**Oryza sativa Os02g0208900, Os02g0208900 protein**

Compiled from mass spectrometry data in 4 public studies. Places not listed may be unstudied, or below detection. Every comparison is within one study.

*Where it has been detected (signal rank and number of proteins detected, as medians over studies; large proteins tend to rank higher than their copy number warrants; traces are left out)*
- leaf [no. 3300 of 7500 (3 studies, 3300 to 3500)]

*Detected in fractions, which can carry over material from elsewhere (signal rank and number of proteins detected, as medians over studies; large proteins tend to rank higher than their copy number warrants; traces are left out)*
- shoot, extracellular vesicles [no. 1200 of 3900 (1 study)]

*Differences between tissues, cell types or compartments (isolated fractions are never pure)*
- seed vs leaf [Oryza sativa]: 5.1× lower (n=3)